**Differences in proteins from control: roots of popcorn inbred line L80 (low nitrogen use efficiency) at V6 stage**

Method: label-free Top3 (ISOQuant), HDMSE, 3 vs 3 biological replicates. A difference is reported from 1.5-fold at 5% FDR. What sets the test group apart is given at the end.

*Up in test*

| Gene | Description | Fold | Same direction in |
| --- | --- | --- | --- |
| LOC606442 | Nitrate transport1 | 7x | 3/3 |
| HIR3 | Hypersensitive induced reaction3 | 6.4x | 3/3 |
| ACT1 | Actin-1 | 5.7x | 3/3 |
| LOC100279368 | Late embryogenesis abundant (LEA) hydroxyproline-rich glycoprotein family | 4.9x | 3/3 |
| LOC100279509 | ABC transporter G family member 6 | 4.6x | 3/3 |
| LOC542627 | PHB domain-containing protein | 4x | 3/3 |
| LOC100191554 | Ammonium transporter | 3.8x | 3/3 |
| LOC100284431 | Harpin-induced protein | 3.7x | 3/3 |
| LOC100282094 | Laccase | 3.7x | 3/3 |
| LOC100272868 | Putative cinnamyl alcohol dehydrogenase 6 | 3.5x | 3/3 |
| LOC100284750 | YLS9 | 3.3x | 3/3 |
| LOC100273206 | Early nodulin-like protein 9 | 3.2x | 3/3 |
| LOC103651028 | Putative mediator of RNA polymerase II transcription subunit 37c | 2.9x | 3/3 |
| LOC100273579 | Phenylalanine ammonia-lyase | 2.9x | 3/3 |
| LOC100283666 | Cytochrome P450 71A26 | 2.7x | 3/3 |
| LOC103647315 | LEA_2 domain-containing protein | 2.7x | 3/3 |
| LOC100502065 | Fiber protein Fb34 | 2.5x | 3/3 |
| LOC100304408 | rRNA N-glycosidase | 2.3x | 3/3 |
| LOC100274039 | Early nodulin-like protein 16 | 2.3x | 3/3 |
| LOC103644157 | Aldehyde oxidase4 | 2.3x | 3/3 |
| LOC100191362 | Reticulon-like protein | 2.3x | 3/3 |
| PER66 | Peroxidase 66 | 2.2x | 3/3 |
| LOC100286319 | Blue copper protein | 2.2x | 3/3 |
| LOC100216955 | NDR1/HIN1-like 1 | 2.2x | 3/3 |
| LOC100284250 | NDR1/HIN1-like 1 | 2.2x | 3/3 |
| LOC100191650 | Vesicle-associated membrane protein 726 | 2.1x | 3/3 |
| LOC100274054 | FAS1 domain-containing protein | 2.1x | 3/3 |
| CPN60I | Chaperonin CPN60-1, mitochondrial | 2x | 3/3 |

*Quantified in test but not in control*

| Gene | Protein name | Replicates detected |
| --- | --- | --- |
| LOC103629445 | VWFA domain-containing protein | 3/3 |

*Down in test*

| Gene | Protein name | Fold | Same direction in |
| --- | --- | --- | --- |
| LOC100280644 | Ribose-phosphate pyrophosphokinase 4 | 6.8x | 3/3 |
| LOC100191283 | Tyrosine aminotransferase | 5.7x | 3/3 |
| LOC100273405 | Elongation factor Tu | 4.9x | 3/3 |
| LOC100279940 | Eukaryotic aspartyl protease family protein | 4.8x | 2/2 |
| LOC103638381 | Formate dehydrogenase, mitochondrial | 4.8x | 3/3 |
| PER1 | Peroxidase 1 | 4.6x | 3/3 |
| pht9 | H(+)/Pi cotransporter | 4.4x | 3/3 |
| LOC100274379 | Ricin B-type lectin domain-containing protein | 4.3x | 3/3 |
| LOC100285056 | Peroxidase | 4.1x | 2/2 |
| ZEAMMB73_Zm00001d031657 | Purple acid phosphatase | 4x | 3/3 |
| LOC542464 | Peroxidase | 3.2x | 3/3 |
| lox1 | Lipoxygenase | 3.1x | 3/3 |
| lox2 | Lipoxygenase | 3.1x | 3/3 |
| LOC100279748 | phosphoenolpyruvate carboxykinase (ATP) | 2.8x | 3/3 |
| LOC100382688 | SEC12-like protein 1 | 2.8x | 2/2 |
| LOC100275372 | Hydroxyproline-rich glycoprotein family protein | 2.8x | 3/3 |
| LOC100193424 | Nicotianamine aminotransferase1 | 2.7x | 3/3 |
| TIP2-3 | Aquaporin TIP2-3 | 2.6x | 3/3 |
| A0A804UHV0 | Phenylalanine ammonia-lyase | 2.6x | 3/3 |
| LOC100274264 | Malate dehydrogenase | 2.6x | 3/3 |
| SUS1 | Sucrose synthase 2 | 2.5x | 3/3 |
| LOC100282341 | Probable bifunctional methylthioribulose-1-phosphate dehydratase/enolase-phosphatase E1 | 2.4x | 3/3 |
| LOC100279283 | Sucrose hydrolase | 2.4x | 3/3 |
| LOC100192721 | NTP_transferase domain-containing protein | 2.3x | 2/2 |
| LOC103632254 | Gal_mutarotas_2 domain-containing protein | 2.3x | 3/3 |
| LOC100280177 | 30S ribosomal protein S8, chloroplastic | 2.3x | 3/3 |
| LOC100502020 | Fructose-bisphosphate aldolase | 2.3x | 3/3 |
| LOC103632137 | Nitrile-specifier protein 5 | 2.2x | 3/3 |
| LOC100381658 | phosphoglycerate mutase (2,3-diphosphoglycerate-independent) | 2.1x | 3/3 |
| LOC100273935 | Germin-like protein | 2x | 3/3 |
| PIP1-1 | Aquaporin PIP1-1 | 2x | 3/3 |

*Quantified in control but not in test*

| Id | Protein | Replicates detected |
| --- | --- | --- |
| LOC100304392 | Cation/H(+) antiporter 19 | 3/3 |
| LOC100282267 | Actin | 3/3 |
| LOC100192516 | 60S ribosomal protein L3-1 | 3/3 |
| LOC103632974 | Proteasome subunit beta type-1 | 3/3 |
| LOC103644149 | DUF6598 domain-containing protein | 3/3 |
| LOC100279992 | HATPase_c domain-containing protein | 3/3 |
| LOC100272867 | Phosphomannomutase | 3/3 |
| LOC542205 | Outer envelope pore protein 24 | 3/3 |
| LOC100193614 | Glutamate dehydrogenase | 3/3 |
| LOC100193340 | Pyrophosphate--fructose 6-phosphate 1-phosphotransferase subunit alpha | 3/3 |
| LOC100283066 | Sorbitol dehydrogenase | 3/3 |
| ZEAMMB73_Zm00001d044250 | carbamoyl-phosphate synthase (glutamine-hydrolyzing) | 3/3 |
| LOC100272900 | Malate dehydrogenase | 3/3 |
| LOC100272829 | PALP domain-containing protein | 3/3 |
| LOC100274483 | Dihydrolipoamide acetyltransferase component of pyruvate dehydrogenase complex | 3/3 |
| A0A804QKP5 | glycine hydroxymethyltransferase | 3/3 |
| LOC100191617 | Glycosyltransferase | 3/3 |
| LOC103649953 | Importin subunit alpha | 3/3 |
| LOC103647311 | Gal_mutarotas_2 domain-containing protein | 3/3 |
| A0A804LG22 | ATP synthase subunit gamma | 3/3 |
| LOC100281042 | Phenylalanine ammonia-lyase | 3/3 |
| A0A804PAT4 | Malate dehydrogenase | 3/3 |
| ZEAMMB73_Zm00001d020342 | Elongation factor 2 | 3/3 |
| A0A804M720 | Mevalonate kinase | 3/3 |
| ZEAMMB73_Zm00001d019635 | Actin-7 | 3/3 |
| LOC100193830 | 40S ribosomal protein S8 | 3/3 |

What differed: low nitrogen (10% N) vs high nitrogen (100% N). Popcorn (Zea mays everta) inbred line L80, which uses nitrogen poorly, was grown with either full (100%) or reduced (10%) nitrogen supply. Whole roots were collected at the V6 vegetative stage. When nitrogen is scarce, roots typically adjust how they take up and assimilate nitrogen. A poorly efficient line is expected to do this less effectively.

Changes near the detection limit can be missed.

With low nitrogen, a nitrate transporter and an ammonium transporter rise, as do phenylpropanoid and lignin-related enzymes such as laccase, cinnamyl alcohol dehydrogenase, phenylalanine ammonia-lyase and peroxidase 66. Several other peroxidases, two lipoxygenases and a phosphate transporter decline. Glutamate dehydrogenase and a carbamoyl-phosphate synthase were not detected under low nitrogen, and one phenylalanine ammonia-lyase isoform moves opposite to the other.